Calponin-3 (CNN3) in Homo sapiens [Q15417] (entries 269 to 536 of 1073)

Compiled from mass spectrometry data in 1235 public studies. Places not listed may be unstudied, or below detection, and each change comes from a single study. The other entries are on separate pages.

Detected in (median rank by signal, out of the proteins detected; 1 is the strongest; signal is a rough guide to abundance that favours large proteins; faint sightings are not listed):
- high-grade glioma [no. 520 of 3500 (2 studies, 510 to 540)]
- bronchial epithelial cells (Homo sapiens with Severe acute respiratory syndrome-related coronavirus) [no. 660 of 5400 (1 study)]
- MelJuSo cells [no. 640 of 5000 (2 studies, 390 to 880)]
- MO3.13 cells [no. 380 of 1800 (4 studies, 250 to 460)]
- colon submucosa/wall [no. 500 of 3000 (1 study)]
- LN-229 cells [no. 400 of 2000 (2 studies, 340 to 460)]
- OVCAR-3 cells [no. 780 of 7300 (3 studies, 230 to 1900)]
- coronary artery endothelial cells [no. 500 of 3100 (3 studies, 500 to 530)]
- LM2 cells [no. 780 of 7400 (1 study)]
- differentiated neural progenitor cells [no. 700 of 5900 (1 study)]
- brainstem organoids [no. 500 of 3000 (1 study)]
- bone marrow stromal stem cells [no. 560 of 3700 (1 study)]
- A375 cells [no. 710 of 5900 (14 studies, middle half 610 to 840)]
- HCA2 fibroblasts [no. 410 of 2000 (1 study)]
- melanoma [no. 800 of 7300 (3 studies, 670 to 1700)]
- EBC-1 cells [no. 660 of 5000 (2 studies, 580 to 740)]
- A2780 cells [no. 730 of 6100 (4 studies, 210 to 1000)]
- testicular peritubular cells [no. 470 of 2600 (2 studies, 400 to 540)]
- cerebral organoids [no. 730 of 6100 (7 studies, 350 to 1600)]
- transplanted colon organoids [no. 640 of 4700 (1 study)]
- MEL202 R625G-DEG cells [no. 840 of 7900 (1 study)]
- KCNR cells [no. 880 of 8700 (1 study)]
- PC-3 cells [no. 720 of 5800 (8 studies, middle half 610 to 940)]
- intestinal epithelial cell monolayers [no. 700 of 5500 (1 study)]
- D283 Med cells [no. 940 of 9600 (1 study)]
- placental villi (Homo sapiens with Zika virus) [no. 540 of 3200 (1 study)]
- endometrial stromal cells [no. 340 of 1300 (1 study)]
- TIG-3 cells [no. 790 of 6700 (1 study)]
- WPMY-1 cells [no. 540 of 3100 (1 study)]
- IMR-32 cells [no. 560 of 3200 (1 study)]
- skeletal muscle myotubes [no. 580 of 3400 (2 studies, 450 to 700)]
- RD cells (Homo sapiens with Enterovirus A71) [no. 500 of 2600 (1 study)]
- kidney endothelial cells [no. 910 of 8500 (1 study)]
- lung tumor [no. 680 of 4700 (5 studies, 340 to 990)]
- 2-cell embryo [no. 780 of 6100 (1 study)]
- NLF cells [no. 600 of 3600 (1 study)]
- Hs 578T cells [no. 760 of 5600 (2 studies, 490 to 1000)]
- HFE145 cells [no. 490 of 2400 (1 study)]
- lung endothelial cells [no. 940 of 8500 (1 study)]
- HUVEC-CS cells [no. 780 of 5900 (1 study)]
- JHOC-5 cells [no. 850 of 6900 (2 studies, 810 to 880)]
- OMM2.3 cells [no. 590 of 3300 (1 study)]
- PANC-1 and stellate cell co-culture [no. 480 of 2200 (1 study)]
- ovarian clear cell carcinoma cells [no. 810 of 6100 (1 study)]
- iPSC-derived neural cells [no. 940 of 8300 (1 study)]
- mesangial cells [no. 860 of 6800 (1 study)]
- neural retina [no. 300 of 810 (1 study)]
- iPSC-derived neural stem cells [no. 400 of 1500 (1 study)]
- differentiated neurons [no. 590 of 3200 (1 study)]
- brain endothelial cells [no. 970 of 8500 (1 study)]
- naive pluripotent stem cells [no. 690 of 4300 (1 study)]
- coronary artery [no. 310 of 880 (1 study)]
- HLE-B3 cells [no. 720 of 4600 (1 study)]
- OMM2.5 cells [no. 610 of 3400 (1 study)]
- colorectal tumor [no. 670 of 4000 (5 studies, 400 to 1000)]
- meningioma [no. 490 of 2100 (1 study)]
- Flp-In 293 cells [no. 930 of 7700 (1 study)]
- lung microvascular endothelial cells [no. 720 of 4600 (1 study)]
- C-28/I2 cells [no. 660 of 3800 (1 study)]
- NCI-H1975 cells [no. 790 of 5500 (2 studies, 780 to 800)]
- T24 cells [no. 710 of 4400 (4 studies, 570 to 1500)]
- HK-2 cells (Homo sapiens with Severe acute respiratory syndrome coronavirus 2) [no. 700 of 4300 (1 study)]
- honeycomb cyst airway [no. 640 of 3500 (1 study)]
- JSQ-3 cells [no. 610 of 3300 (1 study)]
- GSC456 glioblastoma stem cells [no. 900 of 7000 (1 study)]
- NCI-H2030 cells [no. 870 of 6500 (2 studies, 860 to 880)]
- A673 cells [no. 830 of 5900 (2 studies, 480 to 1200)]
- BPH1 cells [no. 430 of 1600 (1 study)]
- head and neck squamous cell carcinoma tumor [no. 1000 of 9200 (1 study)]
- Huh7 cells (Homo sapiens with Dengue virus) [no. 460 of 1800 (1 study)]
- organotypic epidermis [no. 890 of 6700 (1 study)]
- BT40 cells [no. 750 of 4600 (1 study)]
- HaCaT cells (Homo sapiens with Human alphaherpesvirus 1) [no. 840 of 5800 (1 study)]
- skeletal muscle organoids [no. 330 of 920 (1 study)]
- A549 cells (Homo sapiens with Influenza A virus) [no. 930 of 7100 (4 studies, 500 to 1200)]
- placental villi [no. 630 of 3200 (1 study)]
- BE(2)-C cells [no. 820 of 5400 (2 studies, 520 to 1100)]
- embryoid bodies [no. 940 of 7200 (1 study)]
- N/TERT keratinocytes [no. 760 of 4700 (1 study)]
- brain microvascular endothelial cells [no. 780 of 4900 (5 studies, 720 to 1100)]
- small airway [no. 570 of 2600 (1 study)]
- Huh7 cells (Homo sapiens with MERS coronavirus) [no. 930 of 6900 (1 study)]
- T-REx-293 cells [no. 950 of 7100 (2 studies, 770 to 1100)]
- neurons [no. 860 of 5800 (1 study)]
- Expi293F cells [no. 660 of 3400 (1 study)]
- iPSC-derived neural stem cells (Homo sapiens with Zika virus) [no. 440 of 1500 (1 study)]
- enteroids [no. 900 of 6300 (1 study)]
- umbilical vein endothelial cells [no. 730 of 4100 (6 studies, 290 to 1000)]
- paraganglioma [no. 680 of 3500 (1 study)]
- melanoma tumor [no. 600 of 2700 (1 study)]
- iPSC-derived cardiomyocytes [no. 790 of 4600 (8 studies, middle half 460 to 840)]
- lung [no. 660 of 3200 (10 studies, middle half 510 to 850)]
- SW620 cells [no. 830 of 5000 (6 studies, 640 to 2400)]
- epidermal keratinocytes [no. 420 of 1300 (1 study)]
- kidney [no. 650 of 3100 (8 studies, middle half 410 to 1100)]
- RH36 cells [no. 760 of 4300 (1 study)]
- colon organoids [no. 860 of 5400 (2 studies, 520 to 1200)]
- lymph node [no. 520 of 2000 (1 study)]
- oral squamous cell carcinoma tissue [no. 480 of 1700 (1 study)]
- peripheral nerve [no. 250 of 450 (1 study)]
- SCC13 cells [no. 780 of 4400 (1 study)]
- HUVEC [no. 920 of 6000 (7 studies, 240 to 1100)]
- breast tumor [no. 710 of 3700 (8 studies, middle half 550 to 940)]
- UPMM3 cells [no. 670 of 3200 (1 study)]
- Calu-3 cells (Homo sapiens with Severe acute respiratory syndrome coronavirus 2) [no. 1000 of 7400 (4 studies, 640 to 1300)]
- 92-1 cells [no. 640 of 2900 (1 study)]
- glioblastoma stem cells [no. 640 of 2900 (2 studies, 120 to 1200)]
- HepG2 cells [no. 940 of 6200 (19 studies, middle half 620 to 1300)]
- T47D cells [no. 780 of 4300 (8 studies, middle half 590 to 970)]
- H1975 cells [no. 660 of 3000 (1 study)]
- intestinal organoids [no. 420 of 1200 (2 studies, 190 to 640)]
- 143B cells [no. 810 of 4500 (1 study)]
- NCI-H660 cells [no. 1200 of 9500 (1 study)]
- adrenal gland [no. 960 of 6300 (3 studies, 480 to 1000)]
- nasal epithelium ALI culture [no. 790 of 4300 (1 study)]
- HEK293 cells [no. 900 of 5500 (52 studies, middle half 670 to 1100)]
- HepaRG cells [no. 570 of 2200 (3 studies, 480 to 920)]
- ACHN cells [no. 710 of 3400 (1 study)]
- Huh-7 Lunet cells [no. 640 of 2700 (1 study)]
- blastocyst [no. 940 of 5800 (1 study)]
- intestine [no. 580 of 2200 (1 study)]
- ovarian carcinoma [no. 820 of 4400 (1 study)]
- stem cell-derived cardiomyocyte aggregates [no. 780 of 4000 (1 study)]
- 293T cells [no. 920 of 5400 (2 studies, 450 to 1400)]
- sural nerve [no. 380 of 920 (1 study)]
- MDA-MB-436 cells [no. 510 of 1600 (1 study)]
- cultured adipocytes [no. 980 of 6000 (1 study)]
- dorsolateral prefrontal cortex [no. 680 of 2800 (1 study)]
- nasal epithelium ALI culture (Homo sapiens with Severe acute respiratory syndrome coronavirus 2) [no. 830 of 4300 (1 study)]
- HEK293T cells [no. 890 of 4900 (49 studies, middle half 710 to 1100)]
- motor cortex [no. 700 of 3000 (1 study)]
- retina [no. 810 of 4100 (2 studies, 810 to 820)]
- DLD-1 cells [no. 780 of 3800 (9 studies, middle half 670 to 920)]
- cancer cell lines [no. 1100 of 6900 (2 studies, 740 to 1400)]
- jejunal enteroids [no. 1000 of 6700 (1 study)]
- MAST109 cells [no. 1200 of 8700 (1 study)]
- HEK293 Flp-In cells [no. 1200 of 8400 (1 study)]
- Huh7 cells (Homo sapiens with Zika virus) [no. 550 of 1800 (1 study)]
- H1944 cells [no. 670 of 2700 (1 study)]
- thyroid gland [no. 830 of 4000 (3 studies, 740 to 890)]
- colon goblet cells [no. 1100 of 6800 (1 study)]
- RKO cells [no. 960 of 5200 (9 studies, middle half 800 to 1400)]
- uterosacral ligament [no. 390 of 870 (1 study)]
- Mast97 cells [no. 1200 of 8700 (1 study)]
- epidermis of skin equivalent [no. 810 of 3700 (1 study)]
- bronchial epithelial cells [no. 820 of 3700 (3 studies, 780 to 1600)]
- C-33 A cells [no. 500 of 1400 (1 study)]
- Caco-2 cells (Homo sapiens with Severe acute respiratory syndrome coronavirus 2) [no. 950 of 5100 (4 studies, 770 to 1300)]
- Patu-T cells [no. 710 of 2800 (1 study)]
- meninges [no. 660 of 2400 (1 study)]
- esophagus [no. 790 of 3400 (5 studies, 360 to 880)]
- SW480 cells [no. 1100 of 6100 (4 studies, 880 to 4500)]
- Ishikawa cells [no. 1000 of 5400 (2 studies, 460 to 1500)]
- choroid plexus organoids [no. 1100 of 6300 (1 study)]
- lymphoma cell lines [no. 1300 of 9100 (1 study)]
- inner limiting membrane [no. 360 of 670 (1 study)]
- muscle-tendon tissue [no. 760 of 3000 (1 study)]
- SK-HEP-1 cells [no. 830 of 3600 (1 study)]
- Flp-In T-REx 293 cells [no. 1300 of 8300 (1 study)]
- mature scar [no. 520 of 1400 (1 study)]
- ileum [no. 840 of 3500 (1 study)]
- OV81.2 cells [no. 1200 of 7200 (1 study)]
- arterial media [no. 360 of 670 (1 study)]
- SiHa cells (Homo sapiens with Human papillomavirus type 16) [no. 880 of 3900 (1 study)]
- ventricular zone [no. 720 of 2600 (1 study)]
- HSMM-C3 cells [no. 910 of 4100 (1 study)]
- HD-MB03 cells [no. 940 of 4300 (2 studies, 850 to 1000)]
- lens [no. 450 of 980 (1 study)]
- CHLA-266 cells [no. 750 of 2700 (1 study)]
- SW1463 cells [no. 1300 of 8600 (1 study)]
- white matter [no. 1000 of 5200 (2 studies, 590 to 1500)]
- SCC61 cells [no. 830 of 3300 (1 study)]
- colon [no. 960 of 4300 (8 studies, middle half 920 to 1000)]
- SU.86.86 cells [no. 1300 of 7900 (1 study)]
- placenta [no. 650 of 2000 (2 studies, 530 to 770)]
- urinary bladder [no. 810 of 3100 (2 studies, 620 to 1000)]
- A549 cells (Homo sapiens with Severe acute respiratory syndrome coronavirus 2) [no. 940 of 4100 (4 studies, 660 to 1300)]
- iris [no. 770 of 2800 (1 study)]
- A549 cells [no. 1200 of 6300 (28 studies, middle half 1000 to 1400)]
- NCI-H292 cells [no. 1200 of 6000 (1 study)]
- brown adipocytes [no. 830 of 3100 (1 study)]
- HFFF2 cells (Homo sapiens with Human betaherpesvirus 5) [no. 1200 of 6800 (1 study)]
- EGI-1 cells [no. 1100 of 5800 (1 study)]
- left atrium [no. 1100 of 5300 (1 study)]
- appendix [no. 680 of 2000 (1 study)]
- SNU-C5 cells (Homo sapiens with Escherichia coli) [no. 1400 of 9100 (1 study)]
- Panc-1 cells [no. 1200 of 6200 (6 studies, 820 to 3200)]
- GP2d cells [no. 1200 of 6200 (1 study)]
- HFE cells [no. 620 of 1700 (1 study)]
- jejunal mucosa [no. 1200 of 6400 (1 study)]
- keratinocytes [no. 980 of 4100 (6 studies, 590 to 2500)]
- lung alveoli [no. 630 of 1700 (1 study)]
- HCC38 cells [no. 480 of 960 (1 study)]
- SCaBER cells [no. 1100 of 5400 (1 study)]
- midbrain organoids [no. 1000 of 4400 (2 studies, 910 to 1100)]
- exocrine pancreas parenchyma [no. 760 of 2500 (1 study)]
- gastric cancer cell lines [no. 1300 of 7500 (1 study)]
- cultured breast cell line [no. 1300 of 6900 (1 study)]
- H1792 cells [no. 840 of 2900 (1 study)]
- right atrium [no. 1100 of 5200 (2 studies, 990 to 1300)]
- SUP-T1 cells [no. 810 of 2700 (2 studies, 220 to 1400)]
- cortical neurons [no. 720 of 2200 (1 study)]
- hippocampus [no. 1000 of 4100 (2 studies, 900 to 1100)]
- tonsil [no. 1100 of 5000 (1 study)]
- fibroblasts (Homo sapiens with Human betaherpesvirus 5) [no. 1300 of 6900 (1 study)]
- exocrine pancreas [no. 1200 of 5800 (2 studies, 960 to 1400)]
- neuroblastoma cells [no. 620 of 1600 (3 studies, 87 to 670)]
- alveolar type 2 epithelial cells [no. 800 of 2600 (1 study)]
- visceral adipose tissue [no. 750 of 2300 (3 studies, 630 to 1200)]
- HaCaT cells [no. 990 of 3900 (7 studies, 670 to 1400)]
- NIH:OVCAR-3 cells [no. 1100 of 4900 (1 study)]
- pancreatic neuroendocrine neoplasm [no. 1300 of 7000 (1 study)]
- Calu-3 cells [no. 1400 of 7400 (2 studies, 1200 to 1600)]
- HCT116 cells [no. 1100 of 4900 (33 studies, middle half 880 to 1300)]
- HPB-ALL cells [no. 910 of 3200 (1 study)]
- SNU-C5 cells [no. 1400 of 8000 (1 study)]
- Caki-2 cells [no. 920 of 3300 (1 study)]
- HGEK-16 gingival keratinocytes (Homo sapiens with Aggregatibacter aphrophilus with Aggregatibacter actinomycetemcomitans) [no. 930 of 3300 (1 study)]
- adipocytes [no. 990 of 3700 (2 studies, 980 to 1000)]
- LNCaP-abl cells [no. 710 of 1900 (1 study)]
- HBEC3-KT cells [no. 1100 of 4600 (1 study)]
- frontal cortex [no. 990 of 3700 (5 studies, 570 to 1900)]
- BT-20 cells [no. 1300 of 6000 (2 studies)]
- anus [no. 830 of 2600 (1 study)]
- skin organoid epidermis [no. 1400 of 7100 (1 study)]
- dentate gyrus [no. 1200 of 4900 (1 study)]
- mobilized peripheral blood CD34+ cells [no. 1500 of 8300 (1 study)]
- oral squamous cell carcinoma [no. 1100 of 4600 (1 study)]
- PL45 cells [no. 840 of 2500 (1 study)]
- testis [no. 1300 of 5700 (1 study)]
- NBL-S cells [no. 1100 of 3900 (1 study)]
- KM12C cells [no. 1400 of 6800 (1 study)]
- Caki-1 cells [no. 900 of 2800 (2 studies, 840 to 960)]
- NB1 cells [no. 1600 of 8300 (2 studies, 1000 to 2100)]
- SGBS preadipocytes [no. 880 of 2600 (1 study)]
- stem cell-derived cerebral organoids [no. 1300 of 5600 (1 study)]
- proximal tubular epithelial cells [no. 1400 of 6400 (1 study)]
- cartilage [no. 440 of 620 (1 study)]
- MDA-MB-415 cells [no. 1100 of 4000 (1 study)]
- jejunal enterocytes [no. 1400 of 6200 (1 study)]
- UPMM2 cells [no. 960 of 3000 (1 study)]
- primary hepatocytes [no. 1200 of 4900 (3 studies, 930 to 1400)]
- ovary [no. 1100 of 3600 (2 studies, 1000 to 1100)]
- diffuse intrinsic pontine glioma cells [no. 900 of 2600 (1 study)]
- iPSC-derived cortical neurons [no. 1300 of 5500 (2 studies, 230 to 2400)]
- colon mucosa [no. 1100 of 3700 (4 studies, 600 to 1900)]
- HPDE cells [no. 900 of 2500 (1 study)]
- lymph node perfusate [no. 700 of 1500 (1 study)]
- endometrium [no. 1100 of 4000 (1 study)]
- KM12SM cells [no. 1500 of 6700 (1 study)]
- HGEK-16 gingival keratinocytes (Homo sapiens with Aggregatibacter actinomycetemcomitans) [no. 1100 of 3300 (1 study)]
- SK-BR-3 cells [no. 1400 of 5600 (3 studies, 990 to 1600)]
- CaOV3 cells [no. 1300 of 5000 (1 study)]
- olfactory mucosa [no. 1100 of 3300 (1 study)]
- H1688 cells [no. 860 of 2200 (1 study)]
- UM-UC-3 cells [no. 1200 of 4100 (2 studies, 620 to 1800)]
- Huh7 xenograft tumor (Homo sapiens with Mus musculus) [no. 1200 of 4400 (1 study)]
- Caco-2 cells [no. 1200 of 4500 (7 studies, 670 to 2300)]
- bladder cancer cell lines [no. 1300 of 4900 (1 study)]
- PEO1 cells [no. 1500 of 6300 (1 study)]
- 2102Ep cells [no. 1100 of 3200 (1 study)]
- subcutaneous adipose tissue [no. 1000 of 3100 (4 studies, 700 to 1500)]
- bile duct [no. 1300 of 4600 (1 study)]
- epithelial cells [no. 1000 of 2900 (1 study)]
- skin [no. 1100 of 3600 (8 studies, middle half 810 to 1600)]
- ascending colon [no. 900 of 2300 (1 study)]
- urothelial tumor cells [no. 1200 of 3700 (1 study)]
- 22Rv1 cells [no. 1400 of 5100 (6 studies, 400 to 2700)]